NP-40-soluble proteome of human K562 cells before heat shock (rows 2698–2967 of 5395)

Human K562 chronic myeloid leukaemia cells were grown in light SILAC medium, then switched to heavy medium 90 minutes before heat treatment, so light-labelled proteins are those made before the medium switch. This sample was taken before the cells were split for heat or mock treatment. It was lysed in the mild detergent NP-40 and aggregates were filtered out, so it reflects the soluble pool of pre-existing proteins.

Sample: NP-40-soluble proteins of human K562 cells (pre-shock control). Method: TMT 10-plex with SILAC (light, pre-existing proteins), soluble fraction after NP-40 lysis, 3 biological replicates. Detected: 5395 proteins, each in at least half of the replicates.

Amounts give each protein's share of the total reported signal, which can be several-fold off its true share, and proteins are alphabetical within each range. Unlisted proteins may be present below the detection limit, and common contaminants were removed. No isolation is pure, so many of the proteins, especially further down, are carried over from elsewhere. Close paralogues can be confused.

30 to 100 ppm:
ABCC1, Multidrug resistance-associated protein 1  usual location: cell membrane and basolateral cell membrane
ABCC4, ATP-binding cassette sub-family C member 4  usual location: basolateral cell membrane and apical cell membrane
ACSL4, Long-chain-fatty-acid--CoA ligase 4  usual location: mitochondrion and peroxisome
ADPRS, ADP-ribosylhydrolase ARH3  usual location: nucleus and cytoplasm
AKAP1, A-kinase anchor protein 1, mitochondrial  usual location: mitochondrion
ANAPC5, Anaphase-promoting complex subunit 5
ARHGAP17, Rho GTPase-activating protein 17  usual location: membrane and cytoplasm
ARL1, ADP-ribosylation factor-like protein 1
ARPC5L, Actin-related protein 2/3 complex subunit 5-like protein  usual location: cytoplasm and cytoskeleton
ASPH, Aspartyl/asparaginyl beta-hydroxylase  usual location: endoplasmic reticulum and sarcoplasmic reticulum membrane
ASPSCR1, Tether containing UBX domain for GLUT4  usual location: endomembrane system and endoplasmic reticulum
ATAD1, Outer mitochondrial transmembrane helix translocase  usual location: mitochondrion and peroxisome
ATP11B, Phospholipid-transporting ATPase IF  usual location: recycling endosome membrane and early endosome
ATP6V1G1, V-type proton ATPase subunit G 1  usual location: apical cell membrane
ATR, Serine/threonine-protein kinase ATR  usual location: nucleus and chromosome
BCL10, B-cell lymphoma/leukemia 10
BST2, Bone marrow stromal antigen 2  usual location: Golgi and cell membrane
BTF3L4, Transcription factor BTF3
C11orf58, Small acidic protein
C2CD5, C2 domain-containing protein 5  usual location: cytoplasmic vesicle membrane and cytoplasm
C8orf33, UPF0488 protein C8orf33
C8orf82, UPF0598 protein C8orf82
CA1, Carbonic anhydrase 1
CAND2, Cullin-associated NEDD8-dissociated protein 2  usual location: nucleus
CANT1, Soluble calcium-activated nucleotidase 1  usual location: endoplasmic reticulum and Golgi
CAPZA2, F-actin-capping protein subunit alpha-2
CARHSP1, Calcium-regulated heat-stable protein 1  usual location: cytoplasm and p-body
CASP8, Caspase-8  usual location: cytoplasm and nucleus
CCS, Copper chaperone for superoxide dismutase
CDC123, Translation initiation factor eIF2 assembly protein  usual location: cytoplasm
CDK5RAP1, Mitochondrial tRNA methylthiotransferase CDK5RAP1  usual location: mitochondrion
CFAP298-TCP10L, CFAP298-TCP10L readthrough
CHD1L, Chromodomain-helicase-DNA-binding protein 1-like  usual location: nucleus and chromosome
CHEK1, Serine/threonine-protein kinase Chk1
CHMP2B, Charged multivesicular body protein 2b  usual location: cytoplasm and cytosol
CHUK, Inhibitor of nuclear factor kappa-B kinase subunit alpha  usual location: cytoplasm and nucleus
CLP1, Polyribonucleotide 5'-hydroxyl-kinase Clp1  usual location: nucleus
CLPP, ATP-dependent Clp protease proteolytic subunit, mitochondrial  usual location: mitochondrion
CNOT4, CCR4-NOT transcription complex subunit 4  usual location: cytoplasm and nucleus
COG7, Conserved oligomeric Golgi complex subunit 7  usual location: Golgi
COL1A2, Collagen alpha-2(I) chain
COX6C, Cytochrome c oxidase subunit 6C  usual location: mitochondrion
CRK, Adapter molecule crk  usual location: cytoplasm and cell membrane
CSTF2T, Cleavage stimulation factor subunit 2 tau variant  usual location: nucleus
CYBA, Cytochrome b-245 light chain  usual location: cell membrane
DCTD, Deoxycytidylate deaminase
DCTN5, Dynactin subunit 5
DDX50, ATP-dependent RNA helicase DDX50
DECR2, Peroxisomal 2,4-dienoyl-CoA reductase
DGCR8, Microprocessor complex subunit DGCR8  usual location: nucleus and nucleolus
DHODH, Dihydroorotate dehydrogenase (quinone), mitochondrial  usual location: mitochondrion
DHX37, Probable ATP-dependent RNA helicase DHX37  usual location: nucleus and nucleolus
DIMT1, rRNA adenine N(6)-methyltransferase
DNAJC21, DnaJ homolog subfamily C member 21  usual location: cytoplasm and nucleus
DNPH1, 2'-deoxynucleoside 5'-phosphate N-hydrolase 1
DNTTIP2, Deoxynucleotidyltransferase terminal-interacting protein 2  usual location: nucleus and nucleolus
DPP9, Dipeptidyl peptidase 9  usual location: cytoplasm and cytosol
ECD, Protein ecdysoneless homolog  usual location: cytoplasm and nucleus
ELL, RNA polymerase II elongation factor ELL  usual location: nucleus and cajal body
EP400, E1A-binding protein p400  usual location: nucleus
ERBIN, Erbin  usual location: cell junction and hemidesmosome
ERGIC1, Endoplasmic reticulum-Golgi intermediate compartment protein 1  usual location: endoplasmic reticulum and Golgi
FAHD1, Oxaloacetate tautomerase FAHD1, mitochondrial  usual location: mitochondrion and cytoplasm
FAM120A, Constitutive coactivator of PPAR-gamma-like protein 1  usual location: cytoplasm and cell membrane
FAM3C, Protein FAM3C
FBXL20, F-box and leucine-rich repeat protein 20, isoform CRA_a
FBXO6, F-box only protein 6  usual location: cytoplasm
FER, Tyrosine-protein kinase Fer  usual location: cytoplasm and cytoskeleton
FLAD1, FAD synthase  usual location: mitochondrion and cytoplasm
FN3KRP, Ketosamine-3-kinase
FNBP4, Formin-binding protein 4
FRYL, Protein furry homolog-like
FTO, Alpha-ketoglutarate-dependent dioxygenase FTO  usual location: nucleus and cytoplasm
FTSJ1, tRNA (cytidine(32)/guanosine(34)-2'-O)-methyltransferase  usual location: cytoplasm and nucleus
FYB1, FYN-binding protein 1  usual location: cytoplasm and nucleus
GATA1, Erythroid transcription factor
GET4, Golgi to ER traffic protein 4 homolog  usual location: cytoplasm and cytosol
GK, Glycerol kinase  usual location: mitochondrion and nucleus
GMPR, GMP reductase 1
GOLGA5, Golgin subfamily A member 5  usual location: Golgi
GOLGA7, Golgin subfamily A member 7  usual location: Golgi
GOLIM4, Golgi integral membrane protein 4
GOLPH3L, Golgi phosphoprotein 3-like  usual location: Golgi
GRB10, Growth factor receptor-bound protein 10  usual location: cytoplasm
GYS1, Glycogen [starch] synthase, muscle
H1-2, Histone H1.2  usual location: nucleus and chromosome
HAUS4, HAUS augmin-like complex subunit 4  usual location: cytoplasm and cytoskeleton
HAUS5, HAUS augmin-like complex subunit 5  usual location: cytoplasm and cytoskeleton
HAUS7, HAUS augmin-like complex subunit 7  usual location: cytoplasm and cytoskeleton
HDAC6, Protein deacetylase HDAC6  usual location: cytoplasm and cytoskeleton
HDHD5, Haloacid dehalogenase-like hydrolase domain-containing 5
HEPH, Hephaestin
HINT3, Adenosine 5'-monophosphoramidase HINT3  usual location: cytoplasm and nucleus
HOOK3, Protein Hook homolog 3  usual location: cytoplasm and cytoskeleton
HYPK, Huntingtin-interacting protein K  usual location: nucleus and cytoplasm
IKBIP, Inhibitor of nuclear factor kappa-B kinase-interacting protein  usual location: endoplasmic reticulum
IKBKB, Inhibitor of nuclear factor kappa-B kinase subunit beta  usual location: cytoplasm and nucleus
INPP5B, Type II inositol 1,4,5-trisphosphate 5-phosphatase  usual location: cytoplasm and cytosol
INTS4, Integrator complex subunit 4  usual location: nucleus and cytoplasm
ISOC2, Isochorismatase domain-containing protein 2  usual location: cytoplasm and nucleus
ITGA5, Integrin alpha-5  usual location: cell membrane and cell junction
ITPA, Inosine triphosphate pyrophosphatase  usual location: cytoplasm
KDM2A, Lysine-specific demethylase 2A
KDM5C, Lysine-specific demethylase 5C  usual location: nucleus
KEAP1, Kelch-like ECH-associated protein 1  usual location: cytoplasm and nucleus
KTI12, Protein KTI12 homolog
LCLAT1, Lysocardiolipin acyltransferase 1  usual location: endoplasmic reticulum
LDAH, Lipid droplet-associated hydrolase
LIMD1, LIM domain-containing protein 1
LIN7C, Lin-7 homolog C (C. elegans), isoform CRA_b
LRCH3, DISP complex protein LRCH3  usual location: cytoplasm
LSM3, U6 snRNA-associated Sm-like protein LSm3  usual location: nucleus
LSM4, U6 snRNA-associated Sm-like protein LSm4  usual location: nucleus
LSR, Lipolysis-stimulated lipoprotein receptor  usual location: cell membrane and cell junction
LYAR, Cell growth-regulating nucleolar protein  usual location: nucleus and nucleolus
MACROD1, ADP-ribose glycohydrolase MACROD1  usual location: nucleus
MADD, MAP kinase-activating death domain protein
MAP7D1, MAP7 domain-containing protein 1  usual location: cytoplasm and cytoskeleton
MAPK14, Mitogen-activated protein kinase
MAPK3, Mitogen-activated protein kinase 3  usual location: cytoplasm and nucleus
MAPKAPK3, MAP kinase-activated protein kinase 3  usual location: nucleus and cytoplasm
MARCKSL1, MARCKS-related protein  usual location: cytoplasm and cytoskeleton
MARK3, MAP/microtubule affinity-regulating kinase 3  usual location: cell membrane and cell projection
MED20, Mediator of RNA polymerase II transcription subunit 20  usual location: nucleus
METTL1, tRNA (guanine-N(7)-)-methyltransferase  usual location: nucleus
METTL7A, Methyltransferase-like protein 7A
Mgu, Uroporphyrinogen-III synthase  usual location: cytoplasm and cytosol
MICAL3, [F-actin]-monooxygenase MICAL3  usual location: cytoplasm and cell cortex
MMAB, Corrinoid adenosyltransferase MMAB  usual location: mitochondrion
MPC2, Mitochondrial pyruvate carrier 2  usual location: mitochondrion
MRPL11, Large ribosomal subunit protein uL11m  usual location: mitochondrion
MRPL24, Large ribosomal subunit protein uL24m  usual location: mitochondrion
MRPL40, Large ribosomal subunit protein mL40  usual location: mitochondrion
MRPL47, Large ribosomal subunit protein uL29m  usual location: mitochondrion
MRS2, Magnesium transporter MRS2 homolog, mitochondrial  usual location: mitochondrion
MYADM, Myeloid-associated differentiation marker
MYCBP2, E3 ubiquitin-protein ligase MYCBP2  usual location: nucleus and cell projection
MYL12A, Myosin regulatory light chain 12A
NAA16, N-alpha-acetyltransferase 16, NatA auxiliary subunit
NARF, Nuclear prelamin A recognition factor
NAXE, NAD(P)H-hydrate epimerase  usual location: mitochondrion and secreted
NCSTN, Nicastrin  usual location: membrane and cytoplasmic vesicle membrane
NDUFA8, NADH dehydrogenase [ubiquinone] 1 alpha subcomplex subunit 8  usual location: mitochondrion
NDUFB7, NADH dehydrogenase [ubiquinone] 1 beta subcomplex subunit 7  usual location: mitochondrion
NDUFS7, NADH dehydrogenase [ubiquinone] iron-sulfur protein 7, mitochondrial
NELFA, Negative elongation factor A
NIPSNAP3A, Protein NipSnap homolog 3A  usual location: cytoplasm and cytosol
NME7, Nucleoside diphosphate kinase homolog 7  usual location: cytoplasm and cytoskeleton
NOC4L, Nucleolar complex protein 4 homolog  usual location: nucleus and nucleolus
NRBP1, Nuclear receptor-binding protein  usual location: cytoplasm and cell cortex
NSUN6, tRNA (cytosine(72)-C(5))-methyltransferase NSUN6  usual location: cytoplasm
NUCB1, Nucleobindin-1  usual location: Golgi and cytoplasm
NUDCD2, NudC domain-containing protein 2
NUDCD3, NudC domain-containing protein 3
NUDT4, Diphosphoinositol polyphosphate phosphohydrolase 2
NUP35, Nucleoporin NUP35  usual location: nucleus and nuclear pore complex
OBSL1, Obscurin-like protein 1
ORC4, Origin recognition complex subunit 4  usual location: nucleus
ORC5, Origin recognition complex subunit 5  usual location: nucleus and chromosome
OTUD4, OTU domain-containing protein 4  usual location: cytoplasm and nucleus
PARVB, Beta-parvin  usual location: cell junction and focal adhesion
PBDC1, Protein PBDC1
PCNT, Pericentrin  usual location: cytoplasm and cytoskeleton
PCTP, Phosphatidylcholine transfer protein
PCYOX1, Prenylcysteine oxidase 1  usual location: lysosome
PDCD2L, Programmed cell death protein 2-like
PGGT1B, Geranylgeranyl transferase type-1 subunit beta
PGRMC1, Membrane-associated progesterone receptor component 1  usual location: microsome membrane and smooth endoplasmic reticulum membrane
PIBF1, Progesterone-induced-blocking factor 1
PIGS, GPI-anchor transamidase component PIGS  usual location: endoplasmic reticulum
PIK3R2, Phosphatidylinositol 3-kinase regulatory subunit beta
PNPO, Pyridoxine-5'-phosphate oxidase
POLR1G, DNA-directed RNA polymerase I subunit RPA34  usual location: nucleus and nucleolus
POLR2H, DNA-directed RNA polymerases I, II, and III subunit RPABC3
POMP, Proteasome maturation protein  usual location: cytoplasm and cytosol
PPHLN1, Periphilin-1
PPP4C, Serine/threonine-protein phosphatase 4 catalytic subunit  usual location: cytoplasm and nucleus
PPT1, Palmitoyl-protein thioesterase 1  usual location: lysosome and secreted
PREB, Prolactin regulatory element-binding protein
PREPL, Prolyl endopeptidase-like  usual location: cytoplasm and cytosol
PRKCD, Protein kinase C delta type  usual location: cytoplasm and perinuclear region
PRMT6, Protein arginine N-methyltransferase 6  usual location: nucleus
PRPF38A, Pre-mRNA-splicing factor 38A  usual location: nucleus
QSOX2, Sulfhydryl oxidase
RAB21, Ras-related protein Rab-21  usual location: endoplasmic reticulum and Golgi
RABGAP1, Rab GTPase-activating protein 1  usual location: cytoplasm and cytosol
RAC2, Ras-related C3 botulinum toxin substrate 2  usual location: cytoplasm
RALA, Ras-related protein Ral-A  usual location: cell membrane and cleavage furrow
RANBP10, Ran-binding protein 10
RAP1B, Ras-related protein Rap-1b
RBPJ, Recombining binding protein suppressor of hairless  usual location: nucleus and cytoplasm
REPS1, RalBP1-associated Eps domain-containing protein 1  usual location: membrane and clathrin-coated pit
RFESD, Rieske domain-containing protein
RMC1, Regulator of MON1-CCZ1 complex  usual location: lysosome and late endosome membrane
RNF213, E3 ubiquitin-protein ligase RNF213
RNGTT, mRNA-capping enzyme  usual location: nucleus
RPAP1, RNA polymerase II-associated protein 1  usual location: nucleus
RPL27, 60S ribosomal protein L27
RPL29, Large ribosomal subunit protein eL29  usual location: cytoplasm
RRP1, Ribosomal RNA processing protein 1 homolog A  usual location: nucleus and nucleolus
RSL1D1, Ribosomal L1 domain-containing protein 1  usual location: nucleus and nucleolus
S100A6, Protein S100-A6  usual location: nucleus and cytoplasm
SACS, Sacsin  usual location: cytoplasm
SAMHD1, Deoxynucleoside triphosphate triphosphohydrolase SAMHD1  usual location: nucleus and chromosome
SCD, Stearoyl-CoA desaturase  usual location: endoplasmic reticulum
SCRN3, Secernin-3
SEC24B, Protein transport protein Sec24B  usual location: cytoplasmic vesicle and copii-coated vesicle membrane
SF3B6, Splicing factor 3B subunit 6  usual location: nucleus
SH3BP5L, SH3 domain-binding protein 5-like
SHOC2, Leucine-rich repeat protein SHOC-2  usual location: cytoplasm and nucleus
SIPA1, Signal-induced proliferation-associated protein 1  usual location: nucleus and cytoplasm
SLC35B2, Adenosine 3'-phospho 5'-phosphosulfate transporter 1  usual location: Golgi
SMG5, Nonsense-mediated mRNA decay factor SMG5  usual location: cytoplasm and nucleus
SNRNP40, U5 small nuclear ribonucleoprotein 40 kDa protein  usual location: nucleus
SNRPD1, Small nuclear ribonucleoprotein Sm D1
SNUPN, Snurportin-1  usual location: nucleus and cytoplasm
SNX15, Sorting nexin-15  usual location: cytoplasm and membrane
SP100, Nuclear autoantigen Sp-100  usual location: nucleus and pml body
SPEN, Msx2-interacting protein  usual location: nucleus
SPR, Sepiapterin reductase  usual location: cytoplasm
SPRYD4, SPRY domain-containing protein 4
SSX2IP, Afadin- and alpha-actinin-binding protein  usual location: cell junction and adherens junction
STAM2, Signal transducing adapter molecule 2  usual location: cytoplasm and early endosome membrane
STAU2, Double-stranded RNA-binding protein Staufen homolog 2
STEEP1, STING ER exit protein  usual location: cytoplasm and endoplasmic reticulum
STIL, SCL-interrupting locus protein
STK4, Serine/threonine-protein kinase 4  usual location: cytoplasm and nucleus
SUMO2, Small ubiquitin-related modifier 2  usual location: nucleus and pml body
SUOX, Sulfite oxidase, mitochondrial  usual location: mitochondrion
SYNRG, Synergin gamma  usual location: cytoplasm and Golgi
TBC1D24, TBC1 domain family member 24  usual location: cell membrane and cytoplasm
TBL1XR1, F-box-like/WD repeat-containing protein TBL1XR1
TEX264, Testis-expressed protein 264  usual location: endoplasmic reticulum and cytoplasmic vesicle
THEM6, Protein THEM6  usual location: secreted
TIMM17A, Mitochondrial import inner membrane translocase subunit Tim17-A  usual location: mitochondrion
TIMM21, Mitochondrial import inner membrane translocase subunit Tim21  usual location: mitochondrion
TM9SF2, Transmembrane 9 superfamily member 2  usual location: endosome membrane and Golgi
TM9SF3, Transmembrane 9 superfamily member 3  usual location: membrane
TMED9, Transmembrane emp24 domain-containing protein 9  usual location: endoplasmic reticulum and Golgi
TMF1, TATA element modulatory factor
TMSB4X, Thymosin beta-4  usual location: cytoplasm and cytoskeleton
TOPBP1, DNA topoisomerase 2-binding protein 1  usual location: nucleus and chromosome
TOR3A, Torsin-3A  usual location: cytoplasm and endoplasmic reticulum
TOR4A, Torsin-4A  usual location: membrane
TRAPPC6B, Trafficking protein particle complex subunit 6B  usual location: Golgi and endoplasmic reticulum
TRIP12, E3 ubiquitin-protein ligase TRIP12  usual location: nucleus and nucleoplasm
TTI1, TELO2-interacting protein 1 homolog  usual location: cytoplasm
TXNDC17, Thioredoxin domain-containing protein 17  usual location: cytoplasm
UBA52, Ubiquitin-60S ribosomal protein L40
UBP1, Upstream-binding protein 1  usual location: nucleus
URI1, Unconventional prefoldin RPB5 interactor 1  usual location: nucleus and cytoplasm
USP34, Ubiquitin carboxyl-terminal hydrolase 34
VAMP8, Vesicle-associated membrane protein 8
VARS2, Valine--tRNA ligase, mitochondrial
VMA21, Vacuolar ATPase assembly integral membrane protein VMA21  usual location: endoplasmic reticulum and cytoplasmic vesicle
VPS18, Vacuolar protein sorting-associated protein 18 homolog  usual location: late endosome membrane and lysosome
VRK2, Serine/threonine-protein kinase VRK2  usual location: cytoplasm and endoplasmic reticulum
VWA5A, von Willebrand factor A domain-containing protein 5A
WBP2, WW domain-binding protein 2
WDCP, WD repeat and coiled-coil-containing protein
WDR62, WD repeat-containing protein 62  usual location: nucleus and cytoplasm
WIPI2, WD repeat domain phosphoinositide-interacting protein 2  usual location: preautophagosomal structure membrane
WTAP, Pre-mRNA-splicing regulator WTAP  usual location: nucleus and nucleoplasm
XRCC4, DNA repair protein XRCC4  usual location: nucleus and chromosome
ZC3H8, Zinc finger CCCH domain-containing protein 8
ZNF207, BUB3-interacting and GLEBS motif-containing protein ZNF207
ZNF24, Zinc finger protein 24  usual location: nucleus
ZNF614, Zinc finger protein 614  usual location: nucleus
ZNF787, Zinc finger protein 787  usual location: nucleus
ZNHIT2, Zinc finger HIT domain-containing protein 2